== Adiponectin (ADIPOQ) in Homo sapiens ==

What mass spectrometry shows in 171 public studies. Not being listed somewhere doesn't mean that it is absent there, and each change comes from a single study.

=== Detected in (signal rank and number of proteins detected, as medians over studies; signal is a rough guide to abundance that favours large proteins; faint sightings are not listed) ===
- surgical drain fluid: rank 230 of 1700 (1 study)
- carotid artery: rank 270 of 2200 (1 study)
- blood: rank 160 of 710 (1 study)
- interventricular septum: rank 510 of 5400 (1 study)
- thoracic aorta: rank 570 of 6800 (1 study)
- exhaled breath condensate: rank 120 of 270 (1 study)
- aortic valve: rank 460 of 3800 (1 study)
- drain fluid: rank 290 of 1500 (1 study)
- left ventricle myocardium: rank 400 of 2700 (2 studies, 250 to 560)
- right atrial appendage: rank 520 of 3900 (1 study)
- follicular fluid: rank 280 of 980 (1 study)
- placenta: rank 470 of 2500 (1 study)
- heart: rank 630 of 4200 (3 studies, 360 to 1000)
- blood plasma: rank 210 of 420 (32 studies, middle half 170 to 250)
- right ventricle myocardium: rank 530 of 2600 (1 study)
- blood serum: rank 210 of 400 (15 studies, middle half 170 to 260)
- synovial fluid: rank 190 of 310 (1 study)
- myocardium: rank 600 of 2800 (1 study)
- mitral valve: rank 640 of 3000 (1 study)
- heart left ventricle: rank 660 of 3100 (5 studies, 550 to 2000)
- femoral artery: rank 750 of 3600 (1 study)
- mural thrombus: rank 560 of 1700 (1 study)
- muscle-tendon tissue: rank 750 of 3000 (1 study)
- wound fluid: rank 400 of 750 (1 study)
- infrarenal aorta: rank 740 of 2300 (1 study)
- cerebrospinal fluid: rank 490 of 1000 (5 studies, 250 to 580)
- left ventricle: rank 1100 of 5300 (4 studies, 860 to 1600)
- soleus muscle: rank 1100 of 4700 (2 studies, 730 to 1400)
- carotid atherosclerotic plaque: rank 870 of 3000 (2 studies, 650 to 1100)
- feces: rank 400 of 610 (1 study)
- bronchoalveolar lavage fluid: rank 620 of 1400 (2 studies, 550 to 690)
- brown adipocytes: rank 940 of 3100 (1 study)
- cultured adipocytes: rank 1300 of 6000 (1 study)
- urine: rank 750 of 1900 (6 studies, 440 to 1800)
- skull: rank 1100 of 3300 (1 study)
- ovary: rank 930 of 2300 (1 study)
- dermal interstitial fluid: rank 730 of 1300 (1 study)
- skeletal muscle: rank 1100 of 2700 (11 studies, middle half 980 to 1400)
- subcutaneous adipose tissue: rank 1300 of 3900 (3 studies, 1000 to 2500)
- left atrial appendage: rank 1000 of 2200 (1 study)
- skeletal muscle fibers: rank 960 of 2000 (3 studies, 560 to 1500)
- skin: rank 1300 of 3700 (3 studies, 840 to 1600)
- adipocytes: rank 1400 of 3700 (2 studies, 1200 to 1500)
- visceral adipose tissue: rank 1100 of 2400 (2 studies, 750 to 1400)
- temporal artery: rank 1500 of 4200 (1 study)
- type 2 skeletal muscle fibers: rank 1100 of 1900 (1 study)
- lung: rank 2000 of 5800 (3 studies, 1200 to 4100)
- breast: rank 1800 of 5000 (2 studies, 850 to 2800)
- lymph node perfusate: rank 1000 of 1500 (1 study)
- type 1 skeletal muscle fibers: rank 1200 of 1900 (1 study)
- sonicate fluid: rank 1200 of 1900 (2 studies, 650 to 1700)
- colorectal tumor: rank 2900 of 10000 (1 study)
- anus: rank 1800 of 2600 (1 study)
- occipital artery: rank 2400 of 4200 (1 study)
- adrenal gland: rank 3100 of 5600 (2 studies, 1800 to 4400)
- pleura: rank 3600 of 5500 (1 study)
- colon mucosa: rank 3400 of 4900 (1 study)
- head and neck squamous cell carcinoma tumor: rank 4700 of 9200 (1 study)
- right atrium: rank 3600 of 5200 (1 study)
- lung tumor: rank 4200 of 6800 (2 studies, 3600 to 4800)
- ovarian tumor: rank 4800 of 8900 (1 study)
- articular chondrocytes: rank 4500 of 7200 (1 study)
- synovial membrane: rank 4700 of 7000 (1 study)

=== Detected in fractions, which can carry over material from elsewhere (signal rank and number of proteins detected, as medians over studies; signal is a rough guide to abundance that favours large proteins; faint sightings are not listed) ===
- adipocytes, culture medium: rank 33 of 1600 (1 study)
- adipocytes, mitochondria: rank 110 of 2000 (1 study)
- blood plasma, depleted of abundant proteins: rank 130 of 710 (16 studies, middle half 92 to 190)
- blood serum, depleted of abundant proteins: rank 160 of 870 (5 studies, 110 to 220)
- carotid atherosclerotic plaque, extracellular vesicles: rank 290 of 1100 (1 study)

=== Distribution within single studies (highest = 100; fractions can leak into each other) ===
- fractions of blood plasma: depleted of abundant proteins 100, whole 66, extracellular vesicles 48

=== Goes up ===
- blood plasma of adult humans depleted of 14 abundant proteins; dilated cardiomyopathy vs healthy controls: 1.7× (n=25)
- serum from human adults depleted of abundant proteins; 4 months after COVID-19 vs acute phase: 1.7× (n=16)
- human bone marrow-derived mesenchymal stromal cells expanded in culture; adipogenic differentiation (14 days) vs undifferentiated: quantified only in Adipocytes (n=5)
- cerebrospinal fluid from human patients; subarachnoid hemorrhage vs control: 2.6× (n=4)
- adipocytes differentiated in culture from stromal vascular fraction cells of human subcutaneous adipose tissue; rosiglitazone vs solvent control: quantified only in rosiglitazone (n=7)
- liver tissue from patients with hepatocellular carcinoma; hepatocellular carcinoma tumor vs adjacent non-tumor tissue: 2.4× (n=124)
- in vitro differentiated human SGBS adipocytes; rosiglitazone vs DMSO (4 days): 3.2× (n=4)
- in vitro differentiated human SGBS adipocytes; 10 µM AKR1C1 inhibitor vs DMSO (4 days): 1.8× (n=4)
- in vitro differentiated human SGBS adipocytes; 10 µM BPS vs DMSO (4 days): 1.7× (n=4)
- in vitro differentiated human SGBS adipocytes; 10 µM TBBPS vs DMSO (4 days): 3× (n=4); this study has 4 more such comparisons
- urine of adult people; CKD stage 5 vs healthy controls: 4.2× (n=6)
- urine of adult people; CKD stage 5 vs CKD stage 1: 3.9× (n=9)
- urine of people in living kidney transplantation; recipients 4 weeks after transplantation vs donors before transplantation: 8.1× (n=23)
- urine of people in living kidney transplantation; recipients 1 year after transplantation vs donors before transplantation: 7.7× (n=4)
- tissue-engineered human veins; reconditioning with whole blood vs decellularized: 4.2× (n=15)

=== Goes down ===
- adrenal gland tissue from children; adrenocortical tumour vs normal adrenal tissue: 2.1× (n=32)
- circulating extracellular vesicles from blood plasma of preterm neonates vs circulating extracellular vesicles from blood plasma of term neonates; preterm vs term birth, on day 1 of life: 3× (n=5)
- low molecular weight protein fraction of human serum; gastric carcinoma after surgery vs healthy controls: 1.6× (n=13)
- serum from infants in a mother-infant cohort; 12 months of age vs 3 months of age: 2.6× (n=22)
- surgically resected breast tissue from patients with triple-negative breast cancer; triple-negative breast tumor vs matched adjacent non-tumor tissue: 7.2× (n=9)
- lung tissue of non-small cell lung cancer patients; lung tumor vs normal tumor-adjacent tissue: 2.9× (n=25)
- early-stage non-small cell lung cancer tumours; large cell carcinoma vs adenocarcinoma: 1.4× (n=22)
- full-thickness skin biopsies from leg wounds of healthy older adults; 2 days after wounding vs 1 day after wounding: 2× (n=14)
- full-thickness skin biopsies from leg wounds of healthy older adults; 7 days after wounding vs 1 day after wounding: 2.4× (n=14)

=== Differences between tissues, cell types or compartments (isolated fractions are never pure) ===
- Homo sapiens extracellular vesicles; adipocyte-fraction EVs vs stromal vascular fraction EVs: 2.1× lower (n=11)
- Homo sapiens; primary adipocytes vs stromal vascular fraction: 1.7× lower (n=7)
- Homo sapiens ascites; EV-rich SEC fraction vs bulk protein SEC fraction: 33× lower (n=12)